# Zea mays LOC100283690 – thioredoxin-dependent peroxiredoxin [B4FS55]

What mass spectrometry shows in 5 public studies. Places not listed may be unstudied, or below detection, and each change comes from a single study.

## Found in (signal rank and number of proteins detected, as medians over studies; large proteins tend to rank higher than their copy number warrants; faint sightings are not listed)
leaf (Zea mays with Bipolaris maydis) — #35 of 680 (1 study)
leaf — #720 of 1500 (3 studies, 45 to 970)

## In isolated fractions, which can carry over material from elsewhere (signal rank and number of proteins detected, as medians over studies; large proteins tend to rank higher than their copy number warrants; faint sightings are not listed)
leaf, depleted of abundant proteins — #29 of 2100 (1 study)

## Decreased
leaves of drought-sensitive popcorn inbred line L61 (Zea mays var. everta) | water stress vs well-watered | 1.5-fold (n=3)
leaves of popcorn maize seedlings of the osmotic-tolerant inbred line 1824-2 | PEG osmotic stress vs control in tolerant line | 7.5-fold (n=3)
leaves of popcorn maize seedlings of the osmotic-sensitive inbred line 1877-3 | PEG osmotic stress vs control in sensitive line | 2.7-fold (n=3)